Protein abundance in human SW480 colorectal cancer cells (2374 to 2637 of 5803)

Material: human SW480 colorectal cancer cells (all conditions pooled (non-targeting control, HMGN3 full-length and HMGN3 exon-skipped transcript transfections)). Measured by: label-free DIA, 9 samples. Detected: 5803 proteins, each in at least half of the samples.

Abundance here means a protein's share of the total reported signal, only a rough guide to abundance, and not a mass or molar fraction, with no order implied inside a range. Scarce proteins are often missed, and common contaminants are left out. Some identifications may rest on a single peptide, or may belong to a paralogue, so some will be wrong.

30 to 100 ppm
Angio-associated migratory cell protein (AAMP) [Q13685]; Alpha-aminoadipic semialdehyde synthase, mitochondrial (AASS) [Q9UDR5]; Iron-sulfur clusters transporter ABCB7, mitochondrial (ABCB7) [O75027]; Monoacylglycerol lipase ABHD6 (ABHD6) [Q9BV23]; Isobutyryl-CoA dehydrogenase, mitochondrial (ACAD8) [Q9UKU7]; Acetyl-coenzyme A synthetase 2-like, mitochondrial (ACSS1) [Q9NUB1]; Acetyl-coenzyme A synthetase, cytoplasmic (ACSS2) [Q9NR19]; Adhesion G protein-coupled receptor E5 (ADGRE5) [P48960]; Aldehyde dehydrogenase family 16 member A1 (ALDH16A1) [Q8IZ83]; Succinate-semialdehyde dehydrogenase, mitochondrial (ALDH5A1) [P51649]; GDP-Man:Man(3)GlcNAc(2)-PP-Dol alpha-1,2-mannosyltransferase (ALG11) [Q2TAA5]; AP-2 complex subunit alpha-2 (AP2A2) [O94973]; Methylthioribulose-1-phosphate dehydratase (APIP) [Q96GX9]; Arfaptin-1 (ARFIP1) [P53367]; Rho GTPase-activating protein 1 (ARHGAP1) [Q07960]; V-type proton ATPase subunit D (ATP6V1D) [Q9Y5K8]; V-type proton ATPase subunit F (ATP6V1F) [Q16864]; Serine/threonine-protein kinase ATR (ATR) [Q13535]; Transcriptional regulator ATRX (ATRX) [P46100]; Beta-2-microglobulin (B2M) [P61769]; BRISC and BRCA1-A complex member 1 (BABAM1) [Q9NWV8]; BAP18; BOLA2B.
BRO1 domain-containing protein BROX (BROX) [Q5VW32]; Peripheral plasma membrane protein CASK (CASK) [O14936]; Carbonyl reductase [NADPH] 1 (CBR1) [P16152]; Carbonyl reductase [NADPH] 3 (CBR3) [O75828]; Coiled-coil domain-containing protein 12 (CCDC12) [Q8WUD4]; Coiled-coil domain-containing protein 134 (CCDC134) [Q9H6E4]; Coiled-coil domain-containing protein 22 (CCDC22) [O60826]; Membrane cofactor protein (CD46) [P15529]; CDP-diacylglycerol--inositol 3-phosphatidyltransferase (CDIPT) [O14735]; Phosphatidate cytidylyltransferase 2 (CDS2) [O95674]; Craniofacial development protein 1 (CFDP1) [Q9UEE9]; Chromosome alignment-maintaining phosphoprotein 1 (CHAMP1) [Q96JM3]; Chitinase domain-containing protein 1 (CHID1) [Q9BWS9]; Charged multivesicular body protein 2b (CHMP2B) [Q9UQN3]; Charged multivesicular body protein 3 (CHMP3) [Q9Y3E7]; H(+)/Cl(-) exchange transporter 7 (CLCN7) [P51798]; Clathrin interactor 1 (CLINT1) [Q14677]; Clustered mitochondria protein homolog (CLUH) [O75153]; Protein cornichon homolog 4 (CNIH4) [Q9P003]; Protein canopy homolog 3 (CNPY3) [Q9BT09]; Conserved oligomeric Golgi complex subunit 1 (COG1) [Q8WTW3]; Procollagen galactosyltransferase 2 (COLGALT2) [Q8IYK4]; COP9 signalosome complex subunit 2 (COPS2) [P61201].
COP9 signalosome complex subunit 6 (COPS6) [Q7L5N1]; COP9 signalosome complex subunit 7a (COPS7A) [Q9UBW8]; Heme A synthase COX15 (COX15) [Q7KZN9]; Cytochrome c oxidase assembly protein COX19 (COX19) [Q49B96]; Cartilage-associated protein (CRTAP) [O75718]; Casein kinase I isoform delta (CSNK1D) [P48730]; Cleavage stimulation factor subunit 2 tau variant (CSTF2T) [Q9H0L4]; Cullin-1 (CUL1) [Q13616]; Copper homeostasis protein cutC homolog (CUTC) [Q9NTM9]; Cytochrome b-245 light chain (CYBA) [P13498]; Cytochrome P450 2S1 (CYP2S1) [Q96SQ9]; Death-associated protein 1 (DAP) [P51397]; Dephospho-CoA kinase domain-containing protein (DCAKD) [Q8WVC6]; Putative hydrolase DDAH2 (DDAH2) [O95865]; Probable ATP-dependent RNA helicase DDX28 (DDX28) [Q9NUL7]; ATP-dependent DNA helicase DDX31 (DDX31) [Q9H8H2]; ATP-dependent RNA helicase DDX51 (DDX51) [Q8N8A6]; 2,4-dienoyl-CoA reductase [(3E)-enoyl-CoA-producing], mitochondrial (DECR1) [Q16698]; Probable ATP-dependent RNA helicase DHX37 (DHX37) [Q8IY37]; Dimethyladenosine transferase (DIMT1) [Q9UNQ2]; Dynein axonemal assembly factor 5 (DNAAF5) [Q86Y56]; Zinc finger protein ubi-d4 (DPF2) [Q92785]; Enoyl-CoA delta isomerase 2 (ECI2) [O75521].
Eukaryotic translation initiation factor 3 subunit C (EIF3C) [Q99613]; Eukaryotic translation initiation factor 3 subunit M (EIF3M) [Q7L2H7]; Eukaryotic translation initiation factor 4 gamma 3 (EIF4G3) [O43432]; Elongin-A (ELOA) [Q14241]; Endoplasmic reticulum-Golgi intermediate compartment protein 1 (ERGIC1) [Q969X5]; Endoplasmic reticulum-Golgi intermediate compartment protein 2 (ERGIC2) [Q96RQ1]; ESF1 homolog (ESF1) [Q9H501]; Exosome complex component CSL4 (EXOSC1) [Q9Y3B2]; Exosome complex component RRP45 (EXOSC9) [Q06265]; FK506-binding protein 15 (FKBP15) [Q5T1M5]; Protein flightless-1 homolog (FLII) [Q13045]; FLYWCH family member 2 (FLYWCH2) [Q96CP2]; Protein FMC1 homolog (FMC1) [Q96HJ9]; FAD-dependent oxidoreductase domain-containing protein 1 (FOXRED1) [Q96CU9]; Protein FRG1 (FRG1) [Q14331]; GTPase-activating protein and VPS9 domain-containing protein 1 (GAPVD1) [Q14C86]; Rab GDP dissociation inhibitor alpha (GDI1) [P31150]; PDZ domain-containing protein GIPC1 (GIPC1) [O14908]; Golgi apparatus protein 1 (GLG1) [Q92896]; Glutaredoxin-3 (GLRX3) [O76003]; GMP reductase 2 (GMPR2) [Q9P2T1]; Guanine nucleotide-binding protein-like 1 (GNL1) [P36915]; Guanine nucleotide-binding protein-like 3-like protein (GNL3L) [Q9NVN8].
Golgin subfamily A member 5 (GOLGA5) [Q8TBA6]; Golgi membrane protein 1 (GOLM1) [Q8NBJ4]; Protein GOLM2 (GOLM2) [Q6P4E1]; G-protein coupled receptor family C group 5 member C (GPRC5C) [Q9NQ84]; Protein Aster-C (GRAMD1C) [Q8IYS0]; Maleylacetoacetate isomerase (GSTZ1) [O43708]; General transcription factor 3C polypeptide 2 (GTF3C2) [Q8WUA4]; General transcription factor 3C polypeptide 5 (GTF3C5) [Q9Y5Q8]; Hexokinase-2 (HK2) [P52789]; 4-hydroxyphenylpyruvate dioxygenase-like protein (HPDL) [Q96IR7]; Inhibitor of nuclear factor kappa-B kinase-interacting protein (IKBIP) [Q70UQ0]; Scaffold protein ILK (ILK) [Q13418]; 2-hydroxyacyl-CoA lyase 2 (ILVBL) [A1L0T0]; U3 small nucleolar ribonucleoprotein protein IMP3 (IMP3) [Q9NV31]; Integrator complex subunit 12 (INTS12) [Q96CB8]; Integrator complex subunit 14 (INTS14) [Q96SY0]; Integrator complex subunit 5 (INTS5) [Q6P9B9]; Isochorismatase domain-containing protein 1 (ISOC1) [Q96CN7]; Pre-mRNA-splicing factor ISY1 homolog (ISY1) [Q9ULR0]; Protein ITPRID2 (ITPRID2) [P28290]; Lysine-specific demethylase 3B (KDM3B) [Q7LBC6]; Importin subunit alpha-7 (KPNA6) [O60684]; Protein KRI1 homolog (KRI1) [Q8N9T8].
La-related protein 4 (LARP4) [Q71RC2]; Low-density lipoprotein receptor (LDLR) [P01130]; Inner nuclear membrane protein Man1 (LEMD3) [Q9Y2U8]; Protein LLP homolog (LLPH) [Q9BRT6]; Low-density lipoprotein receptor-related protein 8 (LRP8) [Q14114]; U6 snRNA-associated Sm-like protein LSm3 (LSM3) [P62310]; Lysophospholipase-like protein 1 (LYPLAL1) [Q5VWZ2]; Myristoylated alanine-rich C-kinase substrate (MARCKS) [P29966]; Malonyl-CoA-acyl carrier protein transacylase, mitochondrial (MCAT) [Q8IVS2]; Mediator of RNA polymerase II transcription subunit 25 (MED25) [Q71SY5]; N(6)-adenosine-methyltransferase catalytic subunit METTL3 (METTL3) [Q86U44]; Melanoma-derived growth regulatory protein (MIA) [Q16674]; ER membrane protein complex subunit 5 (MMGT1) [Q8N4V1]; ATPase MORC2 (MORC2) [Q9Y6X9]; U3 small nucleolar ribonucleoprotein protein MPP10 (MPHOSPH10) [O00566]; Myelin protein zero-like protein 1 (MPZL1) [O95297]; Large ribosomal subunit protein bL28m (MRPL28) [Q13084]; Large ribosomal subunit protein uL30m (MRPL30) [Q8TCC3]; Large ribosomal subunit protein mL63 (MRPL57) [Q9BQC6]; Small ribosomal subunit protein uS10m (MRPS10) [P82664]; Myotrophin (MTPN) [P58546]; Nucleoporin NDC1 (NDC1) [Q9BTX1]; NADH dehydrogenase [ubiquinone] 1 alpha subcomplex assembly factor 3 (NDUFAF3) [Q9BU61].
Protein arginine methyltransferase NDUFAF7, mitochondrial (NDUFAF7) [Q7L592]; NADH dehydrogenase [ubiquinone] iron-sulfur protein 4, mitochondrial (NDUFS4) [O43181]; Nebulette (NEBL) [O76041]; Negative elongation factor C/D (NELFCD) [Q8IXH7]; NK-tumor recognition protein (NKTR) [P30414]; 60S ribosomal export protein NMD3 (NMD3) [Q96D46]; Nucleoside diphosphate kinase 3 (NME3) [Q13232]; Nucleoside diphosphate kinase 6 (NME6) [O75414]; Nucleolar MIF4G domain-containing protein 1 (NOM1) [Q5C9Z4]; Nuclear protein localization protein 4 homolog (NPLOC4) [Q8TAT6]; Non-structural maintenance of chromosomes element 3 homolog (NSMCE3) [Q96MG7]; Cytosolic 5'-nucleotidase 3A (NT5C3A) [Q9H0P0]; Olfactory receptor 52M1 (OR52M1) [Q8NGK5]; Oxysterol-binding protein 1 (OSBP) [P22059]; Protein PALS1 (PALS1) [Q8N3R9]; PAX3- and PAX7-binding protein 1 (PAXBP1) [Q9Y5B6]; PDZ and LIM domain protein 1 (PDLIM1) [O00151]; PDZ and LIM domain protein 2 (PDLIM2) [Q96JY6]; PDZ and LIM domain protein 5 (PDLIM5) [Q96HC4]; Prefoldin subunit 4 (PFDN4) [Q9NQP4]; Glycerol-3-phosphate phosphatase (PGP) [A6NDG6]; Polyhomeotic-like protein 2 (PHC2) [Q8IXK0]; PH-interacting protein (PHIP) [Q8WWQ0].
Phosphatidylinositol 4-kinase type 2-alpha (PI4K2A) [Q9BTU6]; Phosphatidylinositol transfer protein beta isoform (PITPNB) [P48739]; 1-phosphatidylinositol 4,5-bisphosphate phosphodiesterase delta-3 (PLCD3) [Q8N3E9]; Phospholipid scramblase 3 (PLSCR3) [Q9NRY6]; Xaa-Arg dipeptidase (PM20D2) [Q8IYS1]; DNA polymerase subunit gamma-2 (POLG2) [Q9UHN1]; POLR1D; DNA-directed RNA polymerase, mitochondrial (POLRMT) [O00411]; Phosphopantothenate--cysteine ligase (PPCS) [Q9HAB8]; Peptidyl-prolyl cis-trans isomerase E (PPIE) [Q9UNP9]; Peptidyl-prolyl cis-trans isomerase-like 4 (PPIL4) [Q8WUA2]; Protein phosphatase 1 regulatory subunit 14B (PPP1R14B) [Q96C90]; Neurabin-2 (PPP1R9B) [Q96SB3]; Serine/threonine-protein phosphatase 4 regulatory subunit 3A (PPP4R3A) [Q6IN85]; DNA primase small subunit (PRIM1) [P49642]; DNA primase large subunit (PRIM2) [P49643]; PRNP; PRPF4B; Trypsin-2 (PRSS2) [P07478]; Proteasome activator complex subunit 4 (PSME4) [Q14997]; Serine/threonine-protein phosphatase 2A activator (PTPA) [Q15257]; Phosphatidylglycerophosphatase and protein-tyrosine phosphatase 1 (PTPMT1) [Q8WUK0]; Peptidyl-tRNA hydrolase 2, mitochondrial (PTRH2) [Q9Y3E5].
Pituitary tumor-transforming gene 1 protein-interacting protein (PTTG1IP) [P53801]; Pumilio homolog 3 (PUM3) [Q15397]; Queuine tRNA-ribosyltransferase catalytic subunit 1 (QTRT1) [Q9BXR0]; Ras-related protein Rab-24 (RAB24) [Q969Q5]; Ras-related protein Rab-39A (RAB39A) [Q14964]; Ras-related protein Rab-4A (RAB4A) [P20338]; Rab GTPase-binding effector protein 1 (RABEP1) [Q15276]; UV excision repair protein RAD23 homolog A (RAD23A) [P54725]; Ras-related protein Rap-1b (RAP1B) [P61224]; RNA-binding protein 15 (RBM15) [Q96T37]; Pre-mRNA-splicing factor RBM22 (RBM22) [Q9NW64]; RNA-binding protein 5 (RBM5) [P52756]; Reticulophagy regulator 3 (RETREG3) [Q86VR2]; GTP-binding protein Rheb (RHEB) [Q15382]; Regulator of microtubule dynamics protein 1 (RMDN1) [Q96DB5]; Ribonuclease H2 subunit B (RNASEH2B) [Q5TBB1]; E3 ubiquitin-protein ligase RING2 (RNF2) [Q99496]; Ribonuclease P protein subunit p38 (RPP38) [P78345]; Ribosomal protein eS27-like (RPS27L) [Q71UM5]; Replication termination factor 2 (RTF2) [Q9BY42]; Protein sidekick-1 (SDK1) [Q7Z5N4]; Serine hydroxymethyltransferase, cytosolic (SHMT1) [P34896]; Solute carrier family 12 member 9 (SLC12A9) [Q9BXP2].
Sodium-dependent phosphate transporter 1 (SLC20A1) [Q8WUM9]; Long-chain fatty acid transport protein 4 (SLC27A4) [Q6P1M0]; Solute carrier family 35 member F6 (SLC35F6) [Q8N357]; Schlafen family member 5 (SLFN5) [Q08AF3]; Beta-2-syntrophin (SNTB2) [Q13425]; Sorting nexin-5 (SNX5) [Q9Y5X3]; Cytospin-B (SPECC1) [Q5M775]; Signal recognition particle subunit SRP54 (SRP54) [P61011]; RNA polymerase II subunit A C-terminal domain phosphatase SSU72 (SSU72) [Q9NP77]; Serine/threonine-protein kinase 26 (STK26) [Q9P289]; Syntaxin-binding protein 1 (STXBP1) [P61764]; Small ubiquitin-related modifier 2 (SUMO2) [P61956]; SUN domain-containing protein 2 (SUN2) [Q9UH99]; Surfeit locus protein 1 (SURF1) [Q15526]; Transforming acidic coiled-coil-containing protein 1 (TACC1) [O75410]; Antigen peptide transporter 2 (TAP2) [Q03519]; Transducin beta-like protein 3 (TBL3) [Q12788]; Testis-expressed protein 10 (TEX10) [Q9NXF1]; Dimethyladenosine transferase 2, mitochondrial (TFB2M) [Q9H5Q4]; THO complex subunit 3 (THOC3) [Q96J01]; THO complex subunit 7 (THOC7) [Q6I9Y2]; Thimet oligopeptidase (THOP1) [P52888]; Mitochondrial import inner membrane translocase subunit Tim17-B (TIMM17B) [O60830].
Triokinase/FMN cyclase (TKFC) [Q3LXA3]; Transmembrane emp24 domain-containing protein 5 (TMED5) [Q9Y3A6]; Transmembrane protein 177 (TMEM177) [Q53S58]; TATA element modulatory factor (TMF1) [P82094]; Tumor necrosis factor receptor superfamily member 1B (TNFRSF1B) [P20333]; TraB domain-containing protein (TRABD) [Q9H4I3]; E3 ubiquitin-protein ligase TRIP12 (TRIP12) [Q14669]; Pachytene checkpoint protein 2 homolog (TRIP13) [Q15645]; CCA tRNA nucleotidyltransferase 1, mitochondrial (TRNT1) [Q96Q11]; Tumor susceptibility gene 101 protein (TSG101) [Q99816]; Thiosulfate:glutathione sulfurtransferase (TSTD1) [Q8NFU3]; Ubiquitin-like modifier-activating enzyme 6 (UBA6) [A0AVT1]; Ubiquitin-associated protein 2-like (UBAP2L) [Q14157]; Ubiquitin-conjugating enzyme E2 A (UBE2A) [P49459]; E3 ubiquitin-protein ligase UBR4 (UBR4) [Q5T4S7]; Ubiquitin carboxyl-terminal hydrolase 10 (USP10) [Q14694]; U3 small nucleolar RNA-associated protein 15 homolog (UTP15) [Q8TED0]; U3 small nucleolar RNA-associated protein 25 homolog (UTP25) [Q68CQ4]; U3 small nucleolar RNA-associated protein 4 homolog (UTP4) [Q969X6]; Protein virilizer homolog (VIRMA) [Q69YN4]; Vitamin K epoxide reductase complex subunit 1-like protein 1 (VKORC1L1) [Q8N0U8]; Vacuolar protein-sorting-associated protein 25 (VPS25) [Q9BRG1]; Vesicle transport through interaction with t-SNAREs homolog 1A (VTI1A) [Q96AJ9].
Vesicle transport through interaction with t-SNAREs homolog 1B (VTI1B) [Q9UEU0]; WD repeat-containing protein 26 (WDR26) [Q9H7D7]; WD repeat-containing protein 46 (WDR46) [O15213]; WD repeat-containing protein 74 (WDR74) [Q6RFH5]; Exportin-5 (XPO5) [Q9HAV4]; Protein YIPF3 (YIPF3) [Q9GZM5]; YTH domain-containing protein 1 (YTHDC1) [Q96MU7]; YTH domain-containing family protein 3 (YTHDF3) [Q7Z739]; Zinc finger CCHC domain-containing protein 8 (ZCCHC8) [Q6NZY4]; Cytoplasmic 60S subunit biogenesis factor ZNF622 (ZNF622) [Q969S3]; Zinc finger protein ZPR1 (ZPR1) [O75312].